# Proteome of Anaerostipes caccae DSM 14662 grown alone in BHI medium (rows 1–347 of 695)

Anaerostipes caccae is a Gram-variable, strictly anaerobic, butyrate-producing gut bacterium and a member of a simplified eight-strain model of the human intestinal microbiota. Cells were grown on their own, without added bile acids, anaerobically at 37 °C in yeast-hemin brain heart infusion medium. Cell pellets were taken after six hours of growth and their proteins were digested and analysed by label-free mass spectrometry.

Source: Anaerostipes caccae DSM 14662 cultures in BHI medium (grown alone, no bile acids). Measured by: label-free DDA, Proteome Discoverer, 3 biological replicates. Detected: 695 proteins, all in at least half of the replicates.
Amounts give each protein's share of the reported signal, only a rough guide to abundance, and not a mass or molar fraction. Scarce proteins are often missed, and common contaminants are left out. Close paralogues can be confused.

| Rank | Gene or accession | Name | Amount (ppm) |
| --- | --- | --- | --- |
| 1 | nifJ | pyruvate:ferredoxin (flavodoxin) oxidoreductase | 70000 |
| 2 | rpsH | 30S ribosomal protein S8 | 43000 |
| 3 | acrB_1 | electron transfer flavoprotein subunit beta/FixA family protein | 38000 |
| 4 | tuf | elongation factor Tu | 37000 |
| 5 | WP_006565762.1 | electron transfer flavoprotein subunit alpha/FixB family protein | 29000 |
| 6 | WP_225103768.1 | 6-phospho-alpha-glucosidase | 27000 |
| 7 | rplS | 50S ribosomal protein L19 | 22000 |
| 8 | rpsM | 30S ribosomal protein S13 | 22000 |
| 9 | WP_022260852.1 | PTS sugar transporter subunit IIB | 20000 |
| 10 | echA8_1 | enoyl-CoA hydratase-related protein | 18000 |
| 11 | rpsF | 30S ribosomal protein S6 | 18000 |
| 12 | rpmC | 50S ribosomal protein L29 | 17000 |
| 13 | WP_009290555.1 | acyl-CoA dehydrogenase | 17000 |
| 14 | WP_006566857.1 | GGGtGRT protein | 16000 |
| 15 | WP_006568012.1 | hypothetical protein | 15000 |
| 16 | WP_039930536.1 | acetyl-CoA C-acetyltransferase | 14000 |
| 17 | WP_009288948.1 | pyruvate, phosphate dikinase | 13000 |
| 18 | ispH | bifunctional 4-hydroxy-3-methylbut-2-enyl diphosphate reductase/30S ribosomal protein S1 | 13000 |
| 19 | rbr1 | rubrerythrin family protein | 12000 |
| 20 | purB | adenylosuccinate lyase | 12000 |
| 21 | gap | type I glyceraldehyde-3-phosphate dehydrogenase | 10000 |
| 22 | rplE | 50S ribosomal protein L5 | 9700 |
| 23 | tpiA | triose-phosphate isomerase | 9700 |
| 24 | abrB_2 | AbrB/MazE/SpoVT family DNA-binding domain-containing protein | 9200 |
| 25 | rpsC | 30S ribosomal protein S3 | 9200 |
| 26 | rpsG | 30S ribosomal protein S7 | 9000 |
| 27 | pfkA | 6-phosphofructokinase | 8400 |
| 28 | fusA | elongation factor G | 7600 |
| 29 | rplF | 50S ribosomal protein L6 | 7000 |
| 30 | ilvC | ketol-acid reductoisomerase | 6800 |
| 31 | WP_009290992.1 | hypothetical protein | 6700 |
| 32 | groL | chaperonin GroEL | 6600 |
| 33 | ackA | acetate kinase | 6400 |
| 34 | pgi | glucose-6-phosphate isomerase | 6300 |
| 35 | pnp | polyribonucleotide nucleotidyltransferase | 6100 |
| 36 | fba_6 | class II fructose-1,6-bisphosphate aldolase | 5800 |
| 37 | rplL | 50S ribosomal protein L7/L12 | 5600 |
| 38 | gltD_2 | NADPH-dependent glutamate synthase | 5500 |
| 39 | WP_009289418.1 | butyryl-CoA:acetate CoA-transferase | 5200 |
| 40 | rpsS | 30S ribosomal protein S19 | 5100 |
| 41 | WP_006568913.1 | 4Fe-4S dicluster domain-containing protein | 4800 |
| 42 | WP_022260797.1 | pyruvate kinase | 4800 |
| 43 | purC | phosphoribosylaminoimidazolesuccinocarboxamide synthase | 4800 |
| 44 | WP_009290425.1 | phosphoenolpyruvate--protein phosphotransferase | 4700 |
| 45 | rpsO | 30S ribosomal protein S15 | 4700 |
| 46 | ilvD_1 | dihydroxy-acid dehydratase | 4700 |
| 47 | WP_006566856.1 | hypothetical protein | 4600 |
| 48 | rplJ | 50S ribosomal protein L10 | 4600 |
| 49 | mreB_2 | rod shape-determining protein MreB | 4500 |
| 50 | rplQ | 50S ribosomal protein L17 | 4500 |
| 51 | rplK | 50S ribosomal protein L11 | 4300 |
| 52 | rplT | 50S ribosomal protein L20 | 4200 |
| 53 | rpoB | DNA-directed RNA polymerase subunit beta | 4200 |
| 54 | tsf | translation elongation factor Ts | 4100 |
| 55 | pgk | phosphoglycerate kinase | 4100 |
| 56 | efp | elongation factor P | 4100 |
| 57 | rplB | 50S ribosomal protein L2 | 4100 |
| 58 | rplN | 50S ribosomal protein L14 | 3800 |
| 59 | rpoA | DNA-directed RNA polymerase subunit alpha | 3800 |
| 60 | WP_009290680.1 | NADP-dependent isocitrate dehydrogenase | 3600 |
| 61 | rplV | 50S ribosomal protein L22 | 3600 |
| 62 | WP_009290918.1 | zinc-binding dehydrogenase | 3500 |
| 63 | rplR | 50S ribosomal protein L18 | 3500 |
| 64 | fsa | fructose-6-phosphate aldolase | 3400 |
| 65 | frr | ribosome recycling factor | 3400 |
| 66 | rplM | 50S ribosomal protein L13 | 3300 |
| 67 | WP_009290554.1 | 3-hydroxybutyryl-CoA dehydrogenase | 3300 |
| 68 | WP_009289824.1 | FAD-dependent oxidoreductase | 3300 |
| 69 | WP_039930519.1 | SDR family oxidoreductase | 3200 |
| 70 | rpoC | DNA-directed RNA polymerase subunit beta' | 3200 |
| 71 | iolG | inositol 2-dehydrogenase | 3000 |
| 72 | WP_009290199.1 | phospho-sugar mutase | 2900 |
| 73 | ptsH_3 | HPr family phosphocarrier protein | 2900 |
| 74 | secA | preprotein translocase subunit SecA | 2800 |
| 75 | guaB | IMP dehydrogenase | 2800 |
| 76 | rplA | 50S ribosomal protein L1 | 2800 |
| 77 | rpsD | 30S ribosomal protein S4 | 2700 |
| 78 | WP_009291214.1 | iron-containing alcohol dehydrogenase | 2600 |
| 79 | rpiB | ribose 5-phosphate isomerase B | 2500 |
| 80 | gpmI | 2,3-bisphosphoglycerate-independent phosphoglycerate mutase | 2400 |
| 81 | dnaK_1 | molecular chaperone DnaK | 2400 |
| 82 | WP_009291220.1 | diaminopimelate dehydrogenase | 2400 |
| 83 | rpmA | 50S ribosomal protein L27 | 2400 |
| 84 | rplO | 50S ribosomal protein L15 | 2400 |
| 85 | pta | phosphate acetyltransferase | 2300 |
| 86 | gltX | glutamate--tRNA ligase | 2300 |
| 87 | purF_1 | amidophosphoribosyltransferase | 2300 |
| 88 | rpsE | 30S ribosomal protein S5 | 2300 |
| 89 | glmS | glutamine--fructose-6-phosphate transaminase (isomerizing) | 2300 |
| 90 | WP_009290491.1 | glucose-1-phosphate adenylyltransferase subunit GlgD | 2200 |
| 91 | rplU | 50S ribosomal protein L21 | 2100 |
| 92 | WP_009289038.1 | galactokinase | 2100 |
| 93 | rpsL | 30S ribosomal protein S12 | 2100 |
| 94 | dapA_1 | 4-hydroxy-tetrahydrodipicolinate synthase | 2100 |
| 95 | atpD_3 | F0F1 ATP synthase subunit beta | 2100 |
| 96 | asd2 | aspartate-semialdehyde dehydrogenase | 2100 |
| 97 | rpsJ | 30S ribosomal protein S10 | 2000 |
| 98 | spoVG_1 | septation regulator SpoVG | 2000 |
| 99 | rbfA | 30S ribosome-binding factor RbfA | 2000 |
| 100 | adk | adenylate kinase | 2000 |
| 101 | pyrK_2 | sulfide/dihydroorotate dehydrogenase-like FAD/NAD-binding protein | 1900 |
| 102 | guaA | glutamine-hydrolyzing GMP synthase | 1800 |
| 103 | nadC | carboxylating nicotinate-nucleotide diphosphorylase | 1800 |
| 104 | mmgC | acyl-CoA dehydrogenase family protein | 1700 |
| 105 | aroF_2 | 3-deoxy-7-phosphoheptulonate synthase | 1700 |
| 106 | ssb | single-stranded DNA-binding protein | 1700 |
| 107 | atoD | 3-oxoacid CoA-transferase subunit A | 1700 |
| 108 | WP_006568939.1 | hypothetical protein | 1600 |
| 109 | gltB_2 | glutamate synthase large subunit | 1600 |
| 110 | lhgO | NAD(P)/FAD-dependent oxidoreductase | 1600 |
| 111 | atpA_3 | F0F1 ATP synthase subunit alpha | 1600 |
| 112 | WP_009290041.1 | NADP-specific glutamate dehydrogenase | 1600 |
| 113 | WP_006565481.1 | DUF1667 domain-containing protein | 1600 |
| 114 | WP_009288866.1 | phosphoribosylformylglycinamidine synthase | 1600 |
| 115 | serA | phosphoglycerate dehydrogenase | 1600 |
| 116 | purA | adenylosuccinate synthase | 1600 |
| 117 | rpsB | 30S ribosomal protein S2 | 1500 |
| 118 | WP_022260847.1 | pyruvate carboxylase | 1500 |
| 119 | WP_009289913.1 | aspartate kinase | 1500 |
| 120 | metK | methionine adenosyltransferase | 1500 |
| 121 | rplD | 50S ribosomal protein L4 | 1400 |
| 122 | malP_1 | glycogen/starch/alpha-glucan phosphorylase | 1400 |
| 123 | hup | HU family DNA-binding protein | 1400 |
| 124 | ftsZ | cell division protein FtsZ | 1400 |
| 125 | rpmD | 50S ribosomal protein L30 | 1300 |
| 126 | WP_022261130.1 | serine--tRNA ligase | 1300 |
| 127 | rpsQ | 30S ribosomal protein S17 | 1300 |
| 128 | WP_009288998.1 | threonine synthase | 1300 |
| 129 | larA | nickel-dependent lactate racemase | 1300 |
| 130 | rpsI | 30S ribosomal protein S9 | 1300 |
| 131 | csiR | GntR family transcriptional regulator | 1200 |
| 132 | WP_009290519.1 | DivIVA domain-containing protein | 1200 |
| 133 | WP_022260725.1 | nitroreductase family protein | 1200 |
| 134 | WP_009289968.1 | DEAD/DEAH box helicase | 1200 |
| 135 | gltD_4 | FAD-dependent oxidoreductase | 1200 |
| 136 | lysS | lysine--tRNA ligase | 1200 |
| 137 | dapL | LL-diaminopimelate aminotransferase | 1200 |
| 138 | fba_4 | class II fructose-bisphosphate aldolase | 1200 |
| 139 | rpmE | 50S ribosomal protein L31 | 1100 |
| 140 | rbr3A_1 | NADH peroxidase | 1100 |
| 141 | WP_009289914.1 | cofactor-independent phosphoglycerate mutase | 1100 |
| 142 | atpD_1 | F0F1 ATP synthase subunit beta | 1100 |
| 143 | clpP_2 | ATP-dependent Clp endopeptidase proteolytic subunit ClpP | 1100 |
| 144 | carB | carbamoyl-phosphate synthase large subunit | 1100 |
| 145 | WP_009290958.1 | class II fructose-bisphosphate aldolase | 1100 |
| 146 | WP_009289955.1 | acetyl-CoA carboxylase biotin carboxylase subunit | 1100 |
| 147 | manZ_7 | PTS system mannose/fructose/sorbose family transporter subunit IID | 990 |
| 148 | rplC | 50S ribosomal protein L3 | 980 |
| 149 | WP_006567361.1 | YicC family protein | 960 |
| 150 | atpA_1 | F0F1 ATP synthase subunit alpha | 960 |
| 151 | tig | trigger factor | 960 |
| 152 | rplP | 50S ribosomal protein L16 | 940 |
| 153 | WP_022260805.1 | BMP family ABC transporter substrate-binding protein | 940 |
| 154 | leuS | leucine--tRNA ligase | 930 |
| 155 | WP_022261065.1 | Ig-like domain-containing protein | 920 |
| 156 | dhaD | glycerol dehydrogenase | 910 |
| 157 | greA | transcription elongation factor GreA | 900 |
| 158 | WP_009289556.1 | FAD-binding protein | 880 |
| 159 | glyA | serine hydroxymethyltransferase | 830 |
| 160 | dmdA_1 | hydratase | 810 |
| 161 | WP_009290204.1 | TIGR03905 family TSCPD domain-containing protein | 800 |
| 162 | bipA | translational GTPase TypA | 790 |
| 163 | WP_039930423.1 | N-acetylmannosamine-6-phosphate 2-epimerase | 790 |
| 164 | rbr3A_2 | NADH peroxidase | 780 |
| 165 | WP_009290917.1 | TIGR00266 family protein | 770 |
| 166 | pheT | phenylalanine--tRNA ligase subunit beta | 770 |
| 167 | glmM | phosphoglucosamine mutase | 760 |
| 168 | yvyD | ribosome-associated translation inhibitor RaiA | 760 |
| 169 | WP_009290243.1 | protein jag | 750 |
| 170 | WP_225103684.1 | S8 family serine peptidase | 730 |
| 171 | WP_009291031.1 | phosphoenolpyruvate carboxykinase (ATP) | 710 |
| 172 | WP_009290508.1 | septum site-determining protein MinD | 710 |
| 173 | WP_009288990.1 | S1 RNA-binding domain-containing protein | 700 |
| 174 | iolE | myo-inosose-2 dehydratase | 700 |
| 175 | WP_006568897.1 | hypothetical protein | 690 |
| 176 | rpsP | 30S ribosomal protein S16 | 690 |
| 177 | ywpJ_2 | Cof-type HAD-IIB family hydrolase | 690 |
| 178 | arcB | ornithine carbamoyltransferase | 690 |
| 179 | nifS | cysteine desulfurase NifS | 670 |
| 180 | gpsA_2 | glycerol-3-phosphate dehydrogenase | 660 |
| 181 | hprK | HPr(Ser) kinase/phosphatase | 650 |
| 182 | WP_083809544.1 | electron transfer flavoprotein subunit alpha/FixB family protein | 650 |
| 183 | WP_009290107.1 | LemA family protein | 650 |
| 184 | prfA | peptide chain release factor 1 | 640 |
| 185 | WP_009290527.1 | O-acetylhomoserine aminocarboxypropyltransferase/cysteine synthase | 640 |
| 186 | aspS | aspartate--tRNA ligase | 630 |
| 187 | nagB | glucosamine-6-phosphate deaminase | 630 |
| 188 | aroE_3 | shikimate dehydrogenase | 620 |
| 189 | gatB_3 | Asp-tRNA(Asn)/Glu-tRNA(Gln) amidotransferase subunit GatB | 620 |
| 190 | WP_182483086.1 | zinc ribbon domain-containing protein | 620 |
| 191 | rpsR | 30S ribosomal protein S18 | 610 |
| 192 | iolC_3 | carbohydrate kinase | 610 |
| 193 | gatA | Asp-tRNA(Asn)/Glu-tRNA(Gln) amidotransferase subunit GatA | 600 |
| 194 | glnQ_1 | amino acid ABC transporter ATP-binding protein | 600 |
| 195 | glgC | glucose-1-phosphate adenylyltransferase | 590 |
| 196 | dagK | diacylglycerol kinase family lipid kinase | 590 |
| 197 | flK | thioesterase family protein | 590 |
| 198 | aroK_1 | chorismate mutase | 590 |
| 199 | WP_009289958.1 | ACP S-malonyltransferase | 590 |
| 200 | WP_009290695.1 | citrate/2-methylcitrate synthase | 580 |
| 201 | argG | argininosuccinate synthase | 580 |
| 202 | fabF | beta-ketoacyl-ACP synthase II | 570 |
| 203 | argC | N-acetyl-gamma-glutamyl-phosphate reductase | 570 |
| 204 | WP_009290959.1 | YjbQ family protein | 560 |
| 205 | fsaA_2 | transaldolase | 550 |
| 206 | sigA_2 | RNA polymerase sigma factor RpoD | 550 |
| 207 | fprA_1 | FprA family A-type flavoprotein | 550 |
| 208 | ssbB_1 | single-stranded DNA-binding protein | 540 |
| 209 | glnS | glutamine--tRNA ligase/YqeY domain fusion protein | 540 |
| 210 | rpsU | 30S ribosomal protein S21 | 530 |
| 211 | clpX_2 | ATP-dependent Clp protease ATP-binding subunit ClpX | 530 |
| 212 | pfp | 6-phosphofructokinase | 530 |
| 213 | levE_2 | PTS sugar transporter subunit IIB | 520 |
| 214 | der | ribosome biogenesis GTPase Der | 520 |
| 215 | rnfC | electron transport complex subunit RsxC | 520 |
| 216 | atpC_2 | ATP synthase F1 subunit epsilon | 520 |
| 217 | ychF | redox-regulated ATPase YchF | 510 |
| 218 | WP_009289004.1 | mannitol dehydrogenase | 510 |
| 219 | trpS | tryptophan--tRNA ligase | 500 |
| 220 | WP_009291217.1 | glutamate synthase subunit beta | 500 |
| 221 | purF | amidophosphoribosyltransferase | 500 |
| 222 | pyrG | CTP synthase | 490 |
| 223 | clpB | ATP-dependent chaperone ClpB | 490 |
| 224 | infC | translation initiation factor IF-3 | 490 |
| 225 | ffh | signal recognition particle protein | 480 |
| 226 | WP_009288962.1 | Cof-type HAD-IIB family hydrolase | 480 |
| 227 | thrS | threonine--tRNA ligase | 480 |
| 228 | grpE | nucleotide exchange factor GrpE | 480 |
| 229 | WP_006566422.1 | hypothetical protein | 480 |
| 230 | leuB | 3-isopropylmalate dehydrogenase | 470 |
| 231 | yycF_2 | response regulator transcription factor | 460 |
| 232 | glyQS | glycine--tRNA ligase | 460 |
| 233 | purD | phosphoribosylamine--glycine ligase | 460 |
| 234 | rny | ribonuclease Y | 460 |
| 235 | acrB_3 | electron transfer flavoprotein subunit beta/FixA family protein | 450 |
| 236 | WP_009289615.1 | cytidylate kinase-like family protein | 450 |
| 237 | WP_009289076.1 | transketolase family protein | 450 |
| 238 | WP_009290960.1 | triose-phosphate isomerase | 440 |
| 239 | ileS | isoleucine--tRNA ligase | 430 |
| 240 | WP_009290266.1 | IMP cyclohydrolase | 430 |
| 241 | rplW | 50S ribosomal protein L23 | 430 |
| 242 | rdgB | XTP/dITP diphosphatase | 420 |
| 243 | cmk | (d)CMP kinase | 420 |
| 244 | gpsA_1 | NAD(P)H-dependent glycerol-3-phosphate dehydrogenase | 420 |
| 245 | galE | UDP-glucose 4-epimerase GalE | 410 |
| 246 | WP_022260665.1 | GatB/YqeY domain-containing protein | 410 |
| 247 | WP_039930231.1 | RidA family protein | 410 |
| 248 | yjjN_2 | alcohol dehydrogenase catalytic domain-containing protein | 410 |
| 249 | WP_009289000.1 | histidine phosphatase family protein | 410 |
| 250 | ddl | D-alanine--D-alanine ligase | 400 |
| 251 | potA_1 | ABC transporter ATP-binding protein | 400 |
| 252 | rpsT | 30S ribosomal protein S20 | 400 |
| 253 | glnH_3 | cysteine ABC transporter substrate-binding protein | 400 |
| 254 | WP_006566845.1 | lactate utilization protein | 390 |
| 255 | hydG | [FeFe] hydrogenase H-cluster radical SAM maturase HydG | 390 |
| 256 | rfbB | dTDP-glucose 4,6-dehydratase | 380 |
| 257 | WP_006567184.1 | PH domain-containing protein | 380 |
| 258 | aroK_2 | shikimate kinase | 370 |
| 259 | pyrI | aspartate carbamoyltransferase regulatory subunit | 370 |
| 260 | WP_009289957.1 | 3-oxoacyl-[acyl-carrier-protein] reductase | 360 |
| 261 | ppiB | peptidylprolyl isomerase | 360 |
| 262 | WP_009290271.1 | insulinase family protein | 360 |
| 263 | map_2 | type I methionyl aminopeptidase | 350 |
| 264 | pcrA | DNA helicase PcrA | 350 |
| 265 | WP_009289330.1 | RNA-binding S4 domain-containing protein | 350 |
| 266 | WP_022260989.1 | RNA-binding transcriptional accessory protein | 350 |
| 267 | pyrE | orotate phosphoribosyltransferase | 340 |
| 268 | purM | phosphoribosylformylglycinamidine cyclo-ligase | 340 |
| 269 | lon | endopeptidase La | 340 |
| 270 | dnaJ_1 | molecular chaperone DnaJ | 330 |
| 271 | pmpR | YebC/PmpR family DNA-binding transcriptional regulator | 330 |
| 272 | WP_006566352.1 | Hpt domain-containing protein | 330 |
| 273 | WP_009290758.1 | branched-chain amino acid aminotransferase | 330 |
| 274 | hisC | histidinol-phosphate transaminase | 330 |
| 275 | WP_009290457.1 | 23S rRNA (guanosine(2251)-2'-O)-methyltransferase RlmB | 330 |
| 276 | argF | ornithine carbamoyltransferase | 330 |
| 277 | leuC | 3-isopropylmalate dehydratase large subunit | 330 |
| 278 | rplI | 50S ribosomal protein L9 | 320 |
| 279 | WP_009289559.1 | flavin reductase family protein | 320 |
| 280 | uvrB | excinuclease ABC subunit UvrB | 320 |
| 281 | cysS | cysteine--tRNA ligase | 320 |
| 282 | WP_009289077.1 | transketolase | 320 |
| 283 | yhbU_2 | U32 family peptidase | 320 |
| 284 | hslO | Hsp33 family molecular chaperone HslO | 310 |
| 285 | WP_022261308.1 | type I glutamate--ammonia ligase | 310 |
| 286 | glgA | glycogen synthase | 300 |
| 287 | WP_009290358.1 | prolyl-tRNA synthetase associated domain-containing protein | 300 |
| 288 | WP_009304761.1 | NifU family protein | 300 |
| 289 | nadA | quinolinate synthase NadA | 300 |
| 290 | WP_006565857.1 | hypothetical protein | 300 |
| 291 | WP_009289822.1 | iron-containing alcohol dehydrogenase | 290 |
| 292 | leuA | 2-isopropylmalate synthase | 290 |
| 293 | yvgN_2 | aldo/keto reductase | 290 |
| 294 | WP_006567295.1 | PFL family protein | 290 |
| 295 | WP_009289260.1 | diaminopimelate decarboxylase | 290 |
| 296 | pheA | chorismate mutase | 290 |
| 297 | glgB | 1,4-alpha-glucan branching protein GlgB | 290 |
| 298 | proS | proline--tRNA ligase | 290 |
| 299 | ywaC | GTP pyrophosphokinase family protein | 290 |
| 300 | nusG | transcription termination/antitermination protein NusG | 280 |
| 301 | WP_009290046.1 | MetQ/NlpA family ABC transporter substrate-binding protein | 280 |
| 302 | nusA | transcription termination factor NusA | 280 |
| 303 | pflB | formate C-acetyltransferase | 280 |
| 304 | nrdR | transcriptional regulator NrdR | 270 |
| 305 | WP_009290903.1 | SDR family oxidoreductase | 270 |
| 306 | aroF_1 | 3-deoxy-7-phosphoheptulonate synthase | 270 |
| 307 | WP_039946371.1 | hypothetical protein | 270 |
| 308 | WP_009290267.1 | phosphoribosylaminoimidazolecarboxamide formyltransferase | 270 |
| 309 | proA | glutamate-5-semialdehyde dehydrogenase | 270 |
| 310 | coaD | pantetheine-phosphate adenylyltransferase | 270 |
| 311 | fruA_5 | PTS sugar transporter subunit IIA | 260 |
| 312 | argS | arginine--tRNA ligase | 260 |
| 313 | gyrB | DNA topoisomerase (ATP-hydrolyzing) subunit B | 260 |
| 314 | WP_006568005.1 | PBP1A family penicillin-binding protein | 260 |
| 315 | WP_006567629.1 | MerR family transcriptional regulator | 250 |
| 316 | obg |  | 250 |
| 317 | queA | tRNA preQ1(34) S-adenosylmethionine ribosyltransferase-isomerase QueA | 250 |
| 318 | yniC | HAD family phosphatase | 250 |
| 319 | WP_009290480.1 | DAK2 domain-containing protein | 250 |
| 320 | srlE_2 | glucitol/sorbitol-specific PTS transporter subunit IIBC | 250 |
| 321 | WP_009290363.1 | ABC transporter ATP-binding protein | 250 |
| 322 | uvrA_2 | excinuclease ABC subunit UvrA | 250 |
| 323 | lysC_1 | ACT domain-containing protein | 240 |
| 324 | WP_009288781.1 | glutamine synthetase III | 240 |
| 325 | WP_009290754.1 | pyridoxal phosphate-dependent aminotransferase | 240 |
| 326 | ilvH_1 | acetolactate synthase small subunit | 240 |
| 327 | WP_009608875.1 | heavy metal translocating P-type ATPase | 240 |
| 328 | accB | acetyl-CoA carboxylase biotin carboxyl carrier protein | 240 |
| 329 | atpG_1 | ATP synthase F1 subunit gamma | 240 |
| 330 | groS | co-chaperone GroES | 240 |
| 331 | murG | undecaprenyldiphospho-muramoylpentapeptide beta-N-acetylglucosaminyltransferase | 230 |
| 332 | WP_006568103.1 | HD domain-containing protein | 230 |
| 333 | WP_006568694.1 | PTS sugar transporter subunit IIB | 230 |
| 334 | secD | protein translocase subunit SecDF | 230 |
| 335 | rpmF | 50S ribosomal protein L32 | 230 |
| 336 | rpoZ | DNA-directed RNA polymerase subunit omega | 230 |
| 337 | murE | UDP-N-acetylmuramoyl-L-alanyl-D-glutamate--2,6-diaminopimelate ligase | 230 |
| 338 | WP_009289784.1 | anaerobic ribonucleoside-triphosphate reductase | 230 |
| 339 | pheS | phenylalanine--tRNA ligase subunit alpha | 230 |
| 340 | WP_009289291.1 | NADP-dependent malic enzyme | 220 |
| 341 | fhs | formate--tetrahydrofolate ligase | 220 |
| 342 | rplX | 50S ribosomal protein L24 | 220 |
| 343 | WP_009289029.1 | cytidylate kinase-like family protein | 220 |
| 344 | WP_225103802.1 | PLP-dependent aminotransferase family protein | 220 |
| 345 | hflK | SPFH/Band 7/PHB domain protein | 220 |
| 346 | nfrA2 | nitroreductase | 220 |
| 347 | WP_009290694.1 | amino acid ABC transporter substrate-binding protein | 220 |

Pyruvate:ferredoxin oxidoreductase leads the list, alongside the two electron transfer flavoprotein subunits, acyl-CoA dehydrogenase, enoyl-CoA hydratase and acetyl-CoA acetyltransferase; butyryl-CoA:acetate CoA-transferase is found much lower down. Together these make up the route from pyruvate to butyrate that this organism is known for. Glycolytic enzymes and ribosomal proteins fill most of the remaining top positions.